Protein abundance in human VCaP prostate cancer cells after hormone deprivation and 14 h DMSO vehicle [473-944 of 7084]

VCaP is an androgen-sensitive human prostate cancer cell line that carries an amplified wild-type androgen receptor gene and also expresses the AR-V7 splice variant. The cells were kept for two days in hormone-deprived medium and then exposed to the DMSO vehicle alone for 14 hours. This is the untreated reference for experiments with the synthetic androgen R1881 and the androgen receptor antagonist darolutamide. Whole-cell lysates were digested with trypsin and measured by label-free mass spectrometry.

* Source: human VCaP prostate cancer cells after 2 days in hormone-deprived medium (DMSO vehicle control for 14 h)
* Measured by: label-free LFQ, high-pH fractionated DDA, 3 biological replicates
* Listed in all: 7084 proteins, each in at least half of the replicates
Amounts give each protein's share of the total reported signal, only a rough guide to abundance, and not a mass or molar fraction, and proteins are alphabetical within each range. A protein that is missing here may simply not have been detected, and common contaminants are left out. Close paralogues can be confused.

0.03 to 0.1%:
Gene name	Protein
AARS1	Alanine--tRNA ligase, cytoplasmic
ADNP	Activity-dependent neuroprotector homeobox protein
AK1	Adenylate kinase isoenzyme 1
AK2	Adenylate kinase 2, mitochondrial
AK3	GTP:AMP phosphotransferase AK3, mitochondrial
AKR1A1	Aldo-keto reductase family 1 member A1
ALDH18A1	Delta-1-pyrroline-5-carboxylate synthase
ANK3	Ankyrin-3
AP2B1	AP-2 complex subunit beta
APEH	Acylamino-acid-releasing enzyme
AR	Androgen receptor
ARCN1	Coatomer subunit delta
ARF5	ADP-ribosylation factor 5
ARHGDIA	Rho GDP-dissociation inhibitor 1
ARHGEF7	Rho guanine nucleotide exchange factor 7
ATP5MG	ATP synthase F(0) complex subunit g, mitochondrial
ATP6V1A	V-type proton ATPase catalytic subunit A
BCAP31	B-cell receptor-associated protein 31
BCLAF1	Bcl-2-associated transcription factor 1
CACYBP	Calcyclin-binding protein
CCAR1	Cell division cycle and apoptosis regulator protein 1
CKAP4	Cytoskeleton-associated protein 4
COMT	Catechol O-methyltransferase
COPB2	Coatomer subunit beta'
CPNE3	Copine-3
CRYBG1	Beta/gamma crystallin domain-containing protein 1
CTTN	Src substrate cortactin
DARS1	Aspartate--tRNA ligase, cytoplasmic
DDOST	Dolichyl-diphosphooligosaccharide--protein glycosyltransferase 48 kDa subunit
DLAT	Dihydrolipoyllysine-residue acetyltransferase component of pyruvate dehydrogenase complex, mitochondrial
DLST	Dihydrolipoyllysine-residue succinyltransferase component of 2-oxoglutarate dehydrogenase complex, mitochondrial
DPP3	Dipeptidyl peptidase 3
DSP	Desmoplakin
DYNC1I2	Cytoplasmic dynein 1 intermediate chain 2
EIF3B	Eukaryotic translation initiation factor 3 subunit B
EIF3C/EIF3CL	Eukaryotic translation initiation factor 3 subunit C
EIF3L	Eukaryotic translation initiation factor 3 subunit L
EIF5B	Eukaryotic translation initiation factor 5B
ENSP00000384315.4	
ENSP00000418397.2	
ENSP00000421592.2	
ENSP00000440222.1	
ENSP00000461324.1	
ENSP00000474349.1	
EPHX1	Epoxide hydrolase 1
ERP29	Endoplasmic reticulum resident protein 29
FAM120A	Constitutive coactivator of PPAR-gamma-like protein 1
FUS	RNA-binding protein FUS
GARS1	Glycine--tRNA ligase
GOLM1	Golgi membrane protein 1
GOT1	Aspartate aminotransferase, cytoplasmic
GRHPR	Glyoxylate reductase/hydroxypyruvate reductase
HINT1	Adenosine 5'-monophosphoramidase HINT1
HNRNPAB	Heterogeneous nuclear ribonucleoprotein A/B
IARS1	Isoleucine--tRNA ligase, cytoplasmic
IARS2	Isoleucine--tRNA ligase, mitochondrial
IDH3A	Isocitrate dehydrogenase [NAD] subunit alpha, mitochondrial
KHDRBS1	KH domain-containing, RNA-binding, signal transduction-associated protein 1
LAP3	Cytosol aminopeptidase
LARP1	La-related protein 1
LETM1	Mitochondrial proton/calcium exchanger protein
LRBA	Lipopolysaccharide-responsive and beige-like anchor protein
LRRC47	Leucine-rich repeat-containing protein 47
LTA4H	Leukotriene A-4 hydrolase
MAOA	Amine oxidase [flavin-containing] A
MCM4	DNA replication licensing factor MCM4
MDH1	Malate dehydrogenase, cytoplasmic
MYH14	Myosin-14
MYO1D	Unconventional myosin-Id
NACA	Nascent polypeptide-associated complex subunit alpha
NAMPT	Nicotinamide phosphoribosyltransferase
NARS1	Asparagine--tRNA ligase, cytoplasmic
NAT10	RNA cytidine acetyltransferase
NUDT21	Cleavage and polyadenylation specificity factor subunit 5
OPA1	Dynamin-like GTPase OPA1, mitochondrial
PAFAH1B2	Platelet-activating factor acetylhydrolase IB subunit alpha2
PC	Pyruvate carboxylase, mitochondrial
PCNA	Proliferating cell nuclear antigen
PDAP1	28 kDa heat- and acid-stable phosphoprotein
PDCD11	Protein RRP5 homolog
PDCD4	Programmed cell death protein 4
PDCD5	Programmed cell death protein 5
PDHA1	Pyruvate dehydrogenase E1 component subunit alpha, somatic form, mitochondrial
PHGDH	D-3-phosphoglycerate dehydrogenase
PITRM1	Presequence protease, mitochondrial
PMVK	Phosphomevalonate kinase
PNN	Pinin
PPA2	Inorganic pyrophosphatase 2, mitochondrial
PRPF19	Pre-mRNA-processing factor 19
PSMB5	Proteasome subunit beta type-5
PSMC1	26S proteasome regulatory subunit 4
PSMC2	26S proteasome regulatory subunit 7
PSMC5	26S proteasome regulatory subunit 8
PSMD12	26S proteasome non-ATPase regulatory subunit 12
PSMD7	26S proteasome non-ATPase regulatory subunit 7
PSME1	Proteasome activator complex subunit 1
PYGB	Glycogen phosphorylase, brain form
RAB6A	Ras-related protein Rab-6A
RAB7A	Ras-related protein Rab-7a
RANBP2	E3 SUMO-protein ligase RanBP2
RBM25	RNA-binding protein 25
RBM4	RNA-binding protein 4
RCC2	Protein RCC2
RNPEP	Aminopeptidase B
RPA1	Replication protein A 70 kDa DNA-binding subunit
RPL10	Large ribosomal subunit protein uL16
RPL12	Large ribosomal subunit protein uL11
RPL14	Large ribosomal subunit protein eL14
RPL23	Large ribosomal subunit protein uL14
RPL34	Large ribosomal subunit protein eL34
RPL35	Large ribosomal subunit protein uL29
RPL35A	Large ribosomal subunit protein eL33
RPS15A	Small ribosomal subunit protein uS8
RPS23	Small ribosomal subunit protein uS12
RPS25	Small ribosomal subunit protein eS25
RPS6	Small ribosomal subunit protein eS6
RTRAF	RNA transcription, translation and transport factor protein
SART3	Spliceosome associated factor 3, U4/U6 recycling protein
SDHA	Succinate dehydrogenase [ubiquinone] flavoprotein subunit, mitochondrial
SEPTIN7	Septin-7
SERPINB6	Serpin B6
SF1	Splicing factor 1
SNRPD1	Small nuclear ribonucleoprotein Sm D1
SRP14	Signal recognition particle 14 kDa protein
SRSF7	Serine/arginine-rich splicing factor 7
SSBP1	Single-stranded DNA-binding protein, mitochondrial
SSRP1	FACT complex subunit SSRP1
SUCLG1	Succinate--CoA ligase [ADP/GDP-forming] subunit alpha, mitochondrial
SUPT16H	FACT complex subunit SPT16
TARS1	Threonine--tRNA ligase 1, cytoplasmic
TCEA1	Transcription elongation factor A protein 1
TNPO1	Transportin-1
TPD52	Tumor protein D52
TPT1	Translationally-controlled tumor protein
TXNL1	Thioredoxin-like protein 1
TXNRD1	Thioredoxin reductase 1, cytoplasmic
U2AF1/U2AF1L4	Splicing factor U2AF 35 kDa subunit
U2AF2	Splicing factor U2AF 65 kDa subunit
UQCRC1	Cytochrome b-c1 complex subunit 1, mitochondrial
USP7	Ubiquitin carboxyl-terminal hydrolase 7
VAPB	Vesicle-associated membrane protein-associated protein B/C
VDAC3	Non-selective voltage-gated ion channel VDAC3
WDR1	WD repeat-containing protein 1
XPO5	Exportin-5
XRN2	5'-3' exoribonuclease 2
YARS1	Tyrosine--tRNA ligase, cytoplasmic
YTHDF1	YTH domain-containing family protein 1

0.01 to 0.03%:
Symbol	Name
AARS2	Alanine--tRNA ligase, mitochondrial
ABCE1	ATP-binding cassette sub-family E member 1
ACAD9	Complex I assembly factor ACAD9, mitochondrial
ACAT2	Acetyl-CoA acetyltransferase, cytosolic
ACSL1	Long-chain-fatty-acid--CoA ligase 1
ACSL5	Long-chain-fatty-acid--CoA ligase 5
ACTN1	Alpha-actinin-1
ACTR3	Actin-related protein 3
ADSL	Adenylosuccinate lyase
AFG3L2	Mitochondrial inner membrane m-AAA protease component AFG3L2
AK4	Adenylate kinase 4, mitochondrial
AKAP9	A-kinase anchor protein 9
ALDH1A1	Aldehyde dehydrogenase 1A1
ALDH9A1	4-trimethylaminobutyraldehyde dehydrogenase
ANXA2	Annexin A2
ANXA6	Annexin A6
AP2M1	AP-2 complex subunit mu
AP3D1	AP-3 complex subunit delta-1
API5	Apoptosis inhibitor 5
APOD	Apolipoprotein D
APRT	Adenine phosphoribosyltransferase
ARFGEF3	Brefeldin A-inhibited guanine nucleotide-exchange protein 3
ARL8A	ADP-ribosylation factor-like protein 8A
ARPC2	Actin-related protein 2/3 complex subunit 2
ASAH1	Acid ceramidase
ATP2C1	Calcium-transporting ATPase type 2C member 1
ATP6V1B2	V-type proton ATPase subunit B, brain isoform
BCAT2	Branched-chain-amino-acid aminotransferase, mitochondrial
BLMH	Bleomycin hydrolase
BRIX1	Ribosome biogenesis protein BRX1 homolog
BUB3	Mitotic checkpoint protein BUB3
BZW1	eIF5-mimic protein 2
C1QBP	Complement component 1 Q subcomponent-binding protein, mitochondrial
CALD1	Caldesmon
CALM3/CALM1/CALM2	Calmodulin-3
CAPN1	Calpain-1 catalytic subunit
CAPNS1	Calpain small subunit 1
CAPRIN1	Caprin-1
CAPZA2	F-actin-capping protein subunit alpha-2
CARS2	Probable cysteine--tRNA ligase, mitochondrial
CBR1	Carbonyl reductase [NADPH] 1
CBX5	Chromobox protein homolog 5
CCDC124	Coiled-coil domain-containing protein 124
CD2AP	CD2-associated protein
CD9	CD9 antigen
CDC42	Cell division control protein 42 homolog
CDC5L	Cell division cycle 5-like protein
CDH1	Cadherin-1
CHDH	Choline dehydrogenase, mitochondrial
CLTA	Clathrin light chain A
CMPK1	UMP-CMP kinase
CNOT1	CCR4-NOT transcription complex subunit 1
COPS2	COP9 signalosome complex subunit 2
COPS5	COP9 signalosome complex subunit 5
COTL1	Coactosin-like protein
COX4I1	Cytochrome c oxidase subunit 4 isoform 1, mitochondrial
CPNE1	Copine-1
CPT1A	Carnitine O-palmitoyltransferase 1, liver isoform
CPT2	Carnitine O-palmitoyltransferase 2, mitochondrial
CSNK2A1	Casein kinase II subunit alpha
CTBP1	C-terminal-binding protein 1
CUL5	Cullin-5
CYB5A	Cytochrome b5
CYCS	Cytochrome c
DBI	Acyl-CoA-binding protein
DCPS	m7GpppX diphosphatase
DCXR	L-xylulose reductase
DDAH1	N(G),N(G)-dimethylarginine dimethylaminohydrolase 1
DDX23	Probable ATP-dependent RNA helicase DDX23
DDX42	ATP-dependent RNA helicase DDX42
DDX46	Probable ATP-dependent RNA helicase DDX46
DEK	Protein DEK
DHX30	ATP-dependent RNA helicase DHX30
DIDO1	Death-inducer obliterator 1
DNAJB1	DnaJ homolog subfamily B member 1
DNAJC11	DnaJ homolog subfamily C member 11
DNM1L	Dynamin-1-like protein
DPP7	Dipeptidyl peptidase 2
DTYMK	Thymidylate kinase
EEF1B2	Elongation factor 1-beta
EEF1D	Elongation factor 1-delta
EIF2S2	Eukaryotic translation initiation factor 2 subunit 2
EIF3H	Eukaryotic translation initiation factor 3 subunit H
EIF3J	Eukaryotic translation initiation factor 3 subunit J
EIF3M	Eukaryotic translation initiation factor 3 subunit M
EIF4A2	Eukaryotic initiation factor 4A-II
EIF4G2	Eukaryotic translation initiation factor 4 gamma 2
EML4	Echinoderm microtubule-associated protein-like 4
ENSP00000316950.7	
ENSP00000346046.5	
ENSP00000379157.2	
ENSP00000455274.1	
ENSP00000474433.2	
ERLIN2	Erlin-2
FABP5	Fatty acid-binding protein 5
FARSA	Phenylalanine--tRNA ligase alpha subunit
FAU	Ubiquitin-like FUBI-ribosomal protein eS30 fusion protein
FKBP5	Peptidyl-prolyl cis-trans isomerase FKBP5
FKBP9	Peptidyl-prolyl cis-trans isomerase FKBP9
FLOT1	Flotillin-1
FOLH1	Glutamate carboxypeptidase 2
FUBP3	Far upstream element-binding protein 3
G3BP2	Ras GTPase-activating protein-binding protein 2
GAA	Lysosomal alpha-glucosidase
GDAP1	Ganglioside-induced differentiation-associated protein 1
GDI1	Rab GDP dissociation inhibitor alpha
GFPT1	Glutamine--fructose-6-phosphate aminotransferase [isomerizing] 1
GFUS	GDP-L-fucose synthase
GGCT	Gamma-glutamylcyclotransferase
GLG1	Golgi apparatus protein 1
GMPS	GMP synthase [glutamine-hydrolyzing]
GNB1	Guanine nucleotide-binding protein G(I)/G(S)/G(T) subunit beta-1
GOLGA4	Golgin subfamily A member 4
GOLGB1	Golgin subfamily B member 1
GPD2	Glycerol-3-phosphate dehydrogenase, mitochondrial
GPS1	COP9 signalosome complex subunit 1
GRPEL1	GrpE protein homolog 1, mitochondrial
GSPT1	Eukaryotic peptide chain release factor GTP-binding subunit ERF3A
GSR	Glutathione reductase, mitochondrial
GSS	Glutathione synthetase
GTPBP4	GTP-binding protein 4
HCFC1	Host cell factor 1
HDAC1	Histone deacetylase 1
HDGFL2	Hepatoma-derived growth factor-related protein 2
HDHD5	Haloacid dehalogenase-like hydrolase domain-containing 5
HEATR1	HEAT repeat-containing protein 1
HEXB	Beta-hexosaminidase subunit beta
HIBADH	3-hydroxyisobutyrate dehydrogenase, mitochondrial
HNRNPDL	Heterogeneous nuclear ribonucleoprotein D-like
HNRNPUL2	Heterogeneous nuclear ribonucleoprotein U-like protein 2
HPRT1	Hypoxanthine-guanine phosphoribosyltransferase
HSPH1	Heat shock protein 105 kDa
HUWE1	E3 ubiquitin-protein ligase HUWE1
IK	Protein Red
IPO7	Importin-7
KDM1A	Lysine-specific histone demethylase 1A
KDM3B	Lysine-specific demethylase 3B
KIF5C	Kinesin heavy chain isoform 5C
KLC2	Kinesin light chain 2
LARS1	Leucine--tRNA ligase, cytoplasmic
LBR	Delta(14)-sterol reductase LBR
LGALS3BP	Galectin-3-binding protein
LIG3	DNA ligase 3
LMAN1	Protein ERGIC-53
LRRC59	Leucine-rich repeat-containing protein 59
MAP7	Ensconsin
MAPRE1	Microtubule-associated protein RP/EB family member 1
MCM2	DNA replication licensing factor MCM2
MCM3	DNA replication licensing factor MCM3
MCM5	DNA replication licensing factor MCM5
ME2	NAD-dependent malic enzyme, mitochondrial
MLEC	Malectin
MRE11	Double-strand break repair protein MRE11
MTCH2	Mitochondrial carrier homolog 2
MTREX	Exosome RNA helicase MTR4
MYL12A/MYL12B/MYL9	Myosin regulatory light chain 12A
NAA10	N-alpha-acetyltransferase 10
NAA15	N-alpha-acetyltransferase 15, NatA auxiliary subunit
NAP1L1	Nucleosome assembly protein 1-like 1
NAP1L4	Nucleosome assembly protein 1-like 4
NASP	Nuclear autoantigenic sperm protein
NAXD	ATP-dependent (S)-NAD(P)H-hydrate dehydratase
NAXE	NAD(P)H-hydrate epimerase
NDUFA9	NADH dehydrogenase [ubiquinone] 1 alpha subcomplex subunit 9, mitochondrial
NDUFS2	NADH dehydrogenase [ubiquinone] iron-sulfur protein 2, mitochondrial
NF1	Neurofibromin
NIBAN2	Protein Niban 2
NIPSNAP1	Protein NipSnap homolog 1
NSFL1C	NSFL1 cofactor p47
NUCKS1	Nuclear ubiquitous casein and cyclin-dependent kinase substrate 1
NUDC	Nuclear migration protein nudC
NUDT4B/NUDT4	Diphosphoinositol polyphosphate phosphohydrolase NUDT4B
NUP205	Nuclear pore complex protein Nup205
NUP214	Nuclear pore complex protein Nup214
OSBP	Oxysterol-binding protein 1
OXSR1	Serine/threonine-protein kinase OSR1
PABPC4	Polyadenylate-binding protein 4
PACSIN2	Protein kinase C and casein kinase substrate in neurons protein 2
PAFAH1B1	Platelet-activating factor acetylhydrolase IB subunit beta
PAFAH1B3	Platelet-activating factor acetylhydrolase IB subunit alpha1
PAK2	Serine/threonine-protein kinase PAK 2
PDHX	Pyruvate dehydrogenase protein X component, mitochondrial
PDIA5	Protein disulfide-isomerase A5
PDLIM5	PDZ and LIM domain protein 5
PDS5B	Sister chromatid cohesion protein PDS5 homolog B
PFKL	ATP-dependent 6-phosphofructokinase, liver type
PGM1	Phosphoglucomutase-1
PGM2	Phosphopentomutase
PLAA	Phospholipase A-2-activating protein
PLCB3	1-phosphatidylinositol 4,5-bisphosphate phosphodiesterase beta-3
PMPCA	Mitochondrial-processing peptidase subunit alpha
PNPT1	Polyribonucleotide nucleotidyltransferase 1, mitochondrial
POLR2B	DNA-directed RNA polymerase II subunit RPB2
PPM1G	Protein phosphatase 1G
PPP1CA	Serine/threonine-protein phosphatase PP1-alpha catalytic subunit
PPP1R12A	Protein phosphatase 1 regulatory subunit 12A
PPP1R7	Protein phosphatase 1 regulatory subunit 7
PPP3CA	Protein phosphatase 3 catalytic subunit alpha
PPP5C	Serine/threonine-protein phosphatase 5
PRDX4	Peroxiredoxin-4
PRPF31	U4/U6 small nuclear ribonucleoprotein Prp31
PSMA2	Proteasome subunit alpha type-2
PSMA3	Proteasome subunit alpha type-3
PSMA5	Proteasome subunit alpha type-5
PSMA6	Proteasome subunit alpha type-6
PSMB1	Proteasome subunit beta type-1
PSMB7	Proteasome subunit beta type-7
PSMC3	26S proteasome regulatory subunit 6A
PSMC6	26S proteasome regulatory subunit 10B
PSMD1	26S proteasome non-ATPase regulatory subunit 1
PSMD8	26S proteasome non-ATPase regulatory subunit 8
PTCD1	Pentatricopeptide repeat-containing protein 1, mitochondrial
PTGES2	Prostaglandin E synthase 2
PTPA	Serine/threonine-protein phosphatase 2A activator
PTPN11	Tyrosine-protein phosphatase non-receptor type 11
PUF60	Poly(U)-binding-splicing factor PUF60
PYM1	Partner of Y14 and mago
RAB1B	Ras-related protein Rab-1B
RAB2A	Ras-related protein Rab-2A
RAC1	Ras-related C3 botulinum toxin substrate 1
RBM12	RNA-binding protein 12
RBM39	RNA-binding protein 39
RBM8A	RNA-binding protein 8A
RCC1	Regulator of chromosome condensation
RCN1	Reticulocalbin-1
RDX	Radixin
RO60	RNA-binding protein RO60
RPL13A	Large ribosomal subunit protein uL13
RPL19	Large ribosomal subunit protein eL19
RPL27A	Large ribosomal subunit protein uL15
RPL29	Large ribosomal subunit protein eL29
RPL32	Large ribosomal subunit protein eL32
RPL9	Large ribosomal subunit protein uL6
RPS14	Small ribosomal subunit protein uS11
RPS20	Small ribosomal subunit protein uS10
RPS21	Small ribosomal subunit protein eS21
RPS28	Small ribosomal subunit protein eS28
RRBP1	Ribosome-binding protein 1
RTN1	Reticulon-1
RTN3	Reticulon-3
SACM1L	Phosphatidylinositol-3-phosphatase SAC1
SAFB2	Scaffold attachment factor B2
SAMHD1	Deoxynucleoside triphosphate triphosphohydrolase SAMHD1
SAP18	Histone deacetylase complex subunit SAP18
SARS1	Serine--tRNA ligase, cytoplasmic
SART1	U4/U6.U5 tri-snRNP-associated protein 1
SCCPDH	Saccharopine dehydrogenase-like oxidoreductase
SCGN	Secretagogin
SCRIB	Protein scribble homolog
SDHB	Succinate dehydrogenase [ubiquinone] iron-sulfur subunit, mitochondrial
SEC16A	Protein transport protein Sec16A
SEC23B	Protein transport protein Sec23B
SEC24C	Protein transport protein Sec24C
SELENBP1	Methanethiol oxidase
SEPTIN11	Septin-11
SEPTIN2	Septin-2
SF3A3	Splicing factor 3A subunit 3
SLC1A5	Neutral amino acid transporter B(0)
SLC25A11	Mitochondrial 2-oxoglutarate/malate carrier protein
SLC39A7	Zinc transporter SLC39A7
SLIRP	SRA stem-loop-interacting RNA-binding protein, mitochondrial
SLK	STE20-like serine/threonine-protein kinase
SMARCA4	SWI/SNF-related matrix-associated actin-dependent regulator of chromatin subfamily A member 4
SMARCC1	SWI/SNF complex subunit SMARCC1
SMARCE1	SWI/SNF-related matrix-associated actin-dependent regulator of chromatin subfamily E member 1
SMCHD1	Structural maintenance of chromosomes flexible hinge domain-containing protein 1
SMU1	WD40 repeat-containing protein SMU1
SNRNP40	U5 small nuclear ribonucleoprotein 40 kDa protein
SNRPA1	U2 small nuclear ribonucleoprotein A'
SNRPD3	Small nuclear ribonucleoprotein Sm D3
SNRPE	Small nuclear ribonucleoprotein E
SNX1	Sorting nexin-1
SNX2	Sorting nexin-2
SNX5	Sorting nexin-5
SON	Protein SON
SPR	Sepiapterin reductase
SRP68	Signal recognition particle subunit SRP68
SRP72	Signal recognition particle subunit SRP72
SRRM2	Serine/arginine repetitive matrix protein 2
SRSF2	Serine/arginine-rich splicing factor 2
STEAP2	Metalloreductase STEAP2
STRAP	Serine-threonine kinase receptor-associated protein
SUMO1	Small ubiquitin-related modifier 1
SUMO3	Small ubiquitin-related modifier 3
SYMPK	Symplekin
TAF15	TATA-binding protein-associated factor 2N
TCERG1	Transcription elongation regulator 1
TCOF1	Treacle protein
TECR	Very-long-chain enoyl-CoA reductase
TFAM	Transcription factor A, mitochondrial
THOP1	Thimet oligopeptidase
TJP1	Tight junction protein 1
TLE3	Transducin-like enhancer protein 3
TMED10	Transmembrane emp24 domain-containing protein 10
TMED2	Transmembrane emp24 domain-containing protein 2
TMEM63A	Mechanosensitive cation channel TMEM63A
TMSB4X	Thymosin beta-4
TOMM40	Mitochondrial import receptor subunit TOM40 homolog
TOMM70	Mitochondrial import receptor subunit TOM70
TPD52L2	Tumor protein D54
TPP1	Tripeptidyl-peptidase 1
TPP2	Tripeptidyl-peptidase 2
TRIM4	E3 ubiquitin-protein ligase TRIM4
TRIM68	E3 ubiquitin-protein ligase TRIM68
TSFM	Elongation factor Ts, mitochondrial
TUBB2A	Tubulin beta-2A chain
TUBB6	Tubulin beta-6 chain
U2SURP	U2 snRNP-associated SURP motif-containing protein
UAP1L1	UDP-N-acetylhexosamine pyrophosphorylase-like protein 1
UBA6	Ubiquitin-like modifier-activating enzyme 6
UBAP2L	Ubiquitin-associated protein 2-like
UBE2I	SUMO-conjugating enzyme UBC9
UBE2M	NEDD8-conjugating enzyme Ubc12
UBR4	E3 ubiquitin-protein ligase UBR4
UBTF	Nucleolar transcription factor 1
UGGT1	UDP-glucose:glycoprotein glucosyltransferase 1
UQCRB	Cytochrome b-c1 complex subunit 7
UQCRFS1	Cytochrome b-c1 complex subunit Rieske, mitochondrial
USP9X	Ubiquitin carboxyl-terminal hydrolase 9X
VAPA	Vesicle-associated membrane protein-associated protein A
VPS13C	Intermembrane lipid transfer protein VPS13C
WARS1	Tryptophan--tRNA ligase, cytoplasmic
XPO7	Exportin-7
YLPM1	YLP motif-containing protein 1
ZC3H6	Zinc finger CCCH domain-containing protein 6